## Danio rerio nup58, Nucleoporin p58/p45 isoform X2

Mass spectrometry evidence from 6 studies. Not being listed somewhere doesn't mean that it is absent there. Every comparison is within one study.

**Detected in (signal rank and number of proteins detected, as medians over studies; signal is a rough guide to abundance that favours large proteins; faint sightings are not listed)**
* embryo	no. 2900 of 7700 (1 study)
* sperm	no. 2600 of 4700 (1 study)
* larva	no. 3000 of 6000 (1 study)
* ventricle	no. 3000 of 5000 (1 study)
* atrium	no. 3100 of 5300 (1 study)
* liver	no. 3100 of 5200 (1 study)
* PAC2 cells	no. 3600 of 6400 (1 study)

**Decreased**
* day 14 (stationary phase) vs day 8 (exponential phase), in zebrafish PAC2 embryonic cell line cultured cells: 1.6x (n=4)